## PA5456 – Glycosyltransferase, Pseudomonas aeruginosa

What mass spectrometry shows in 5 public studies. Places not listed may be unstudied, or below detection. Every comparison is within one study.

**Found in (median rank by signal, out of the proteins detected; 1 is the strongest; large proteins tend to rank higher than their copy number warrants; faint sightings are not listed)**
• cultured cells — #2100 of 3800 (4 studies, 1800 to 2600)
• cultured cells (Pseudomonas aeruginosa with Pseudomonas phage WCHPA-P1) — #2000 of 3400 (1 study)
• cultured cells (Pseudomonas aeruginosa with Pseudomonas phage phiKZ) — #2200 of 3300 (1 study)